# Rattus norvegicus Polyadenylate-binding protein (Pabpc4)

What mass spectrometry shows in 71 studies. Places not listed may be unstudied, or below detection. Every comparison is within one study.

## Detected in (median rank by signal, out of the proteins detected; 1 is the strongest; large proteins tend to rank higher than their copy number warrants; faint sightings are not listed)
- primitive heart tube [no. 280 of 7100 (1 study)]
- heart primordium [no. 320 of 7200 (1 study)]
- submandibular gland [no. 320 of 4700 (1 study)]
- prostate [no. 460 of 3900 (1 study)]
- left ventricle [no. 600 of 5400 (1 study)]
- heart [no. 540 of 4300 (8 studies, middle half 460 to 700)]
- left atrium [no. 630 of 5600 (1 study)]
- heart left ventricle [no. 480 of 3300 (4 studies, 440 to 800)]
- skeletal muscle [no. 490 of 3400 (1 study)]
- right ventricle [no. 640 of 5300 (1 study)]
- right atrium [no. 670 of 5700 (1 study)]
- INS-1 cells [no. 640 of 5000 (1 study)]
- RCS cells [no. 580 of 3400 (1 study)]
- astrocytes [no. 650 of 3700 (1 study)]
- medial prefrontal cortex [no. 740 of 4500 (1 study)]
- bone marrow mesenchymal stromal cells [no. 990 of 7300 (1 study)]
- cardiomyocytes [no. 790 of 4000 (3 studies, 740 to 1300)]
- INS-1E cells [no. 1100 of 6300 (2 studies, 940 to 1200)]
- cardiac fibroblasts [no. 820 of 2800 (1 study)]
- oligodendrocyte precursor cells [no. 900 of 3400 (1 study)]
- kidney [no. 1400 of 6200 (4 studies, 880 to 2000)]
- spinal cord [no. 1500 of 6700 (2 studies, 1300 to 1600)]
- NR8383 cells [no. 1400 of 6000 (1 study)]
- atrial cardiomyocytes [no. 1200 of 4400 (1 study)]
- testis [no. 1300 of 4400 (2 studies, 610 to 2000)]
- cardiomyocyte-neuron co-culture [no. 1000 of 2500 (1 study)]
- R28 cells [no. 1400 of 4200 (1 study)]
- nucleus accumbens [no. 1700 of 5900 (2 studies, 1200 to 2200)]
- liver [no. 1400 of 3600 (8 studies, middle half 1300 to 1400)]
- frontal cortex [no. 1700 of 5800 (2 studies, 1500 to 1900)]
- neurointermediate lobe of pituitary [no. 2000 of 7400 (2 studies, 1900 to 2000)]
- cerebellar white matter [no. 1600 of 4900 (1 study)]
- cortical neurons [no. 1600 of 4700 (1 study)]
- hippocampus [no. 1800 of 5200 (6 studies, 870 to 2500)]
- lung [no. 2200 of 7600 (2 studies, 1300 to 3100)]
- medial amygdala [no. 1900 of 4500 (1 study)]
- brain [no. 2200 of 6100 (2 studies, 2100 to 2300)]
- cerebellum molecular layer [no. 2000 of 5100 (1 study)]
- PC12 cells [no. 1800 of 3700 (2 studies, 1400 to 2100)]
- thymus [no. 1800 of 3800 (1 study)]
- primary hepatocytes [no. 1400 of 2200 (1 study)]
- kidney tubules [no. 2400 of 5900 (1 study)]
- ovary [no. 1600 of 2400 (1 study)]
- trigeminal ganglion [no. 2500 of 4800 (1 study)]
- glomerulus [no. 3100 of 6200 (1 study)]
- cultured neuronal cells [no. 3400 of 6300 (1 study)]

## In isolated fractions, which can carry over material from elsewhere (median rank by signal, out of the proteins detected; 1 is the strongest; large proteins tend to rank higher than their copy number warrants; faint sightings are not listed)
- L6 myoblasts, membranes [no. 410 of 6200 (1 study)]
- INS-1E cells, membranes [no. 920 of 9300 (1 study)]
- INS-1E cells, nucleus [no. 970 of 9300 (1 study)]
- liver, microsomes [no. 1100 of 5400 (1 study)]
- INS-1E cells, cytoplasm [no. 1400 of 6800 (1 study)]

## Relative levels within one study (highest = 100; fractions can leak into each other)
- skeletal muscle 100, testis 73, kidney 58, lung 29
- fractions of INS-1E cells: nucleus 100, membranes 76, whole 53, cytoplasm 48

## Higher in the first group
- angiotumoroids of primary rat breast tumor cells co-cultured with adipose-derived microvascular fragments in low-attachment culture vs spheroids of primary rat breast tumor cells grown in low-attachment culture; angiotumoroid (tumor cells plus microvascular fragments) vs tumor cell spheroid: 1.6× (n=4)
- membrane-enriched fraction of rat L6 myoblast cell line differentiated into myotubes; 7-day myotubes vs undifferentiated myoblasts: 1.3× (n=3)

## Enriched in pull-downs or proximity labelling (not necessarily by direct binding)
- streptavidin pull-downs from adult rat cardiomyocytes expressing Cavβ2b-V5-APEX2, treated with biotin-phenol; biotinylated (+H2O2) vs non-activated (-H2O2) Cavβ2b-APEX2 pull-down: quantified only in with H2O2 (n=3)
- RFP-Trap pull-downs from neonatal rat ventricular myocytes; PDE3A2-mCherry pull-down vs mCherry alone: 2× (n=3)

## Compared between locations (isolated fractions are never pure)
- femoral bone tissue of rats; defect callus with scaffold vs contralateral bone, diabetic rats, 21 days: 1.4× higher (n=4)
- Rattus norvegicus INS-1E cells; nucleus vs total lysate: 1.8× higher (n=3)
- Rattus norvegicus; lung vs kidney: 2× lower (n=4)
- Rattus norvegicus; leg muscle vs kidney: 1.8× higher (n=4)